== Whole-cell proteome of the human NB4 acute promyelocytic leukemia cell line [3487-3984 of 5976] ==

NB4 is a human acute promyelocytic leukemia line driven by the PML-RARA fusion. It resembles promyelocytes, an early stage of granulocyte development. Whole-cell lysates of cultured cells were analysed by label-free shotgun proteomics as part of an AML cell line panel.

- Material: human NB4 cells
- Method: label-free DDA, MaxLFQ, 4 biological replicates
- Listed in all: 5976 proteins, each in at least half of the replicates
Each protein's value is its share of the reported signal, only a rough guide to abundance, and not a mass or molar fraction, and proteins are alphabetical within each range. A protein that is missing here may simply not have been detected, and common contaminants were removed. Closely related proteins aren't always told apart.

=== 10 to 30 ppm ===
- AAK1
- AAMDC
- ABHD12
- ABHD16A
- ACSF2
- ACSL5
- ACSS1
- ACSS2
- ACTR10
- ADO
- ADPRS
- AFG2B
- AGPAT3
- AGTRAP
- AIF1
- ALAD
- ALAS1
- ALG8
- ANAPC2
- ANAPC4
- ANKRD13A
- ANKRD27
- AOAH
- AP1S1
- APIP
- APOOL
- ARFIP2
- ARPC1A
- ARRDC1
- ASCC2
- ATP11C
- ATP2C1
- ATP6AP1
- ATP6V1D
- AURKA
- AZU1
- BABAM2
- BCKDHB
- BCR
- BCS1L
- BECN1
- BLVRB
- BORCS7
- BPNT2
- BRAP
- BRD1
- BRD7
- BUB1B
- C11orf68
- C1orf50
- C6orf120
- C8orf33
- C8orf82
- CARD8
- CASP4
- CBFA2T3
- CBX4
- CCDC134
- CCDC137
- CCDC25
- CCDC50
- CCDC88C
- CCL5
- CCNA2
- CCS
- CD300A
- CD70
- CD9
- CDCA5
- CDCA7L
- CDCA8
- CDK2AP1/CDK2AP2
- CDK8
- CDKAL1
- CDYL
- CEBPA
- CENPE
- CEP41
- CEP55
- CEP85
- CERS4
- CERT1
- CETN2
- CHD3
- CHD7
- CHEK1
- CHEK2
- CHMP1B
- CHMP2B
- CHMP4A
- CLEC16A
- CLPTM1
- COA3
- COG3
- COQ5
- COX15
- COX7B
- CRACR2A
- CRAT
- CREB1/CREM
- CSNK1D
- CTTN
- CWC25
- CYP20A1
- CYRIA
- DCTD
- DCTN4
- DDA1
- DDX31
- DDX49
- DDX59
- DEGS1
- DENND3
- DLG1
- DLGAP4
- DMAP1
- DNAJC17
- DNAJC21
- DNMT3A
- DNPH1
- DOK1
- DOP1B
- DPAGT1
- DPCD
- DPM3
- DROSHA
- DSN1
- DYNC1LI2
- DYRK1A
- EIF2AK4
- EIF4E2
- ELL
- ELOVL5
- EMC2
- EMC3
- EMILIN1
- ENDOG
- ENO2
- EPDR1
- EPM2AIP1
- EPN1
- ERAL1
- ERCC3
- ERCC5
- ERGIC2
- EVI2B
- EXOC6
- EXOSC1
- FADS1
- FAM114A2
- FAM32A
- FAM98A
- FAR1
- FASTKD5
- FBXL12
- FBXO22
- FBXO30
- FBXW9
- FCHSD2
- FDXR
- GAA
- GBP2
- GBP4
- GCFC2
- GDE1
- GEMIN6
- GFI1
- GGA3
- GINS4
- GK/GK3
- GM2A
- GNE
- GNG10/DNAJC25
- GNPAT
- GNPNAT1
- GOLGA4
- GOSR1
- GPATCH11
- GPATCH8
- GSTM1
- GSTM2
- GSTM3
- GTF2H1
- GTF2H2/GTF2H2C
- GUK1
- H6PD
- HACL1
- HAGH
- HDAC6
- HEXB
- HINT2
- HIRIP3
- HMCES
- HMGA2
- HMOX1
- IFRD2
- IL17RA
- IL1RAP
- IMPA2
- INTS10
- INTS11
- INTS12
- INTS2
- INTS7
- IRAK3
- IRGQ
- ISOC2
- ITGA2B
- ITPRIP
- JMJD6
- KATNA1
- KBTBD11
- KCMF1
- KDM5B
- KGD4
- KHNYN
- KIN
- KIT
- KMT2C
- KNOP1
- KTI12
- KYAT3
- L2HGDH
- L3MBTL2
- LCP2
- LDAH
- LIN7C
- LMAN2L
- LPCAT3
- LRRC41
- LRRC8D
- LUC7L
- LY75
- LYPLAL1
- LYSMD2
- MAEA
- MAP2K7
- MAPK8IP3
- MARCHF5
- MBD2
- MBLAC2
- MCAM
- MCAT
- MCM3AP
- MED14
- MED17
- MED28
- MED4
- METTL1
- METTL16
- METTL2B/METTL2A
- Mgu
- MICAL1
- MICOS10
- MIF4GD
- MINPP1
- MIS18BP1
- MKKS
- MKRN2
- MMAB
- MMTAG2
- MNAT1
- MPHOSPH6
- MPI
- MPRIP
- MRFAP1
- MRGBP
- MRM1
- MRPL20
- MRPL28
- MRPL40
- MRPL41
- MRPL55
- MRPS11
- MRPS28
- MSTO1
- MT-ND4
- MTCH1
- MTF2
- MTMR12
- MTMR6
- MYB
- MYL6B
- NAA20
- NACC1
- NCBP2
- NCDN
- NCEH1
- NCK1
- NDUFA3
- NDUFAF3
- NDUFAF7
- NDUFB1
- NDUFB8
- NEDD1
- NEK7
- NGLY1
- NISCH
- NMI
- NMRAL1
- NOA1
- NR3C1
- NSMCE2
- NUDT15
- NUDT9
- NUF2
- OCC1
- ORC5
- ORC6
- OSBPL3
- OSBPL9
- OTUD4
- PACSIN3
- PAIP2
- PAN3
- PATZ1
- PAXIP1
- PCIF1
- PDP1
- PHF20L1
- PHF8
- PHKA2
- PIAS1
- PIKFYVE
- PIP4K2C
- PLD1
- PLS1
- PMS2
- PNKP
- POGLUT2
- POLR1G
- POLR2D
- POLR3B
- POLR3C
- PPP2R5C
- PPP2R5E
- PREPL
- PRKAB1
- PRKACA
- PRMT3
- PRPSAP1
- PRRC1
- PSEN1
- PSMB9
- PTEN
- PTER
- PTGR3
- PTP4A2
- PURA
- PURB
- PUS7L
- RAB4A
- RALBP1
- RALGAPB
- RANBP6
- RBBP9
- RBX1
- RDH13
- RDH14
- REEP4
- RFX1
- RGPD3
- RINT1
- RIOX2
- RMDN3
- RMND5A
- RNF181
- RPAP1
- RPF1
- RPL26L1
- RPS6KB1
- RSBN1
- RSRC1
- RSRC2
- RTN1
- S100B
- SAMD1
- SAMD9
- SAMSN1
- SAP30
- SCAF1
- SCAMP4
- SCLY
- SCML2
- SELENOH
- SEPTIN8
- SETD1A
- SETD2
- SLC19A1
- SLC20A1
- SLC25A20
- SLC25A4
- SLC38A2
- SLC38A5
- SLC39A11
- SLU7
- SLX9
- SMAD2
- SMARCAD1
- SMARCAL1
- SMN1
- SNAPIN
- SPAG7
- SPAST
- SPI1
- SPIN1
- SPINDOC
- SRA1
- ST3GAL4
- STAT2
- STK11IP
- STK39
- STX12
- STX8
- SUN1
- SUPT4H1
- SYF2
- SYNE2
- SYNRG
- SZRD1
- TACO1
- TAF5
- TAF6L
- TAP1
- TAP2
- TAPBPL
- TATDN1
- TBC1D13
- TBC1D23
- TBC1D24
- TBCC
- TDP2
- TEX2
- THTPA
- TIMM23/TIMM23B
- TMEM192
- TMEM209
- TMEM87A
- TMF1
- TMX4
- TNIK
- TOE1
- TOLLIP
- TOR1B
- TOR3A
- TOR4A
- TOX4
- TRAPPC5
- TRIAP1
- TRIM26
- TRIP4
- TRMT11
- TRUB2
- TTC27
- TTC9C
- TTK
- TUT1
- TWF1
- UBE2J1
- UBE2Q1
- UBE2R2
- UQCC1
- UQCC2
- UQCC6
- URI1
- URM1
- USP16
- USP36
- UTP11
- UTP25
- VAMP3
- VAMP7
- VARS2
- VKORC1
- VMA21
- VPS35L
- VPS45
- VTI1B
- WDFY1
- WDR44
- WDR55
- WIPI2
- XPC
- XPO6
- XRCC4
- XXYLT1
- XYLT1
- YEATS4
- YTHDF1
- ZBTB11
- ZFP36L2
- ZKSCAN1
- ZMAT2
- ZMIZ1
- ZNF24
- ZNF330
- ZNF622
- ZNF787